CTHT_0058720 – adenine phosphoribosyltransferase, Chaetomium thermophilum

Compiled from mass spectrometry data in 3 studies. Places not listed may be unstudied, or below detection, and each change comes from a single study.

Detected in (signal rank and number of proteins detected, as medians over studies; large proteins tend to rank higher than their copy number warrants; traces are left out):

  cultured cells	rank 680 of 5000 (1 study)
  mycelium	rank 980 of 3700 (1 study)

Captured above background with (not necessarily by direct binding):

  SND3-TwinStrep/CCDC47-FLAG pull-down vs wild-type control pull-down, both in the ribosome-pellet fraction, in ribosome-pellet fraction of anti-FLAG pull-downs from Chaetomium thermophilum membranes: quantified only in SND3/CCDC47 pellet (n=4)